CFAP126 Protein Flattop in Homo sapiens [Q5VTH2]

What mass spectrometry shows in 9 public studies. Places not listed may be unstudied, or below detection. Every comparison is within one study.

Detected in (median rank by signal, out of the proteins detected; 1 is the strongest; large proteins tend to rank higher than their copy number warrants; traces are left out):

* sperm	no. 970 of 4500 (6 studies, 110 to 1900)
* nasal epithelium ALI culture	no. 1700 of 4300 (1 study)
* nasal epithelium ALI culture (Homo sapiens with Severe acute respiratory syndrome coronavirus 2)	no. 1800 of 4300 (1 study)
* air-liquid interface bronchial epithelial cultures (Homo sapiens with Rhinovirus C)	no. 1200 of 1900 (1 study)
* bronchoalveolar lavage fluid	no. 3000 of 4600 (1 study)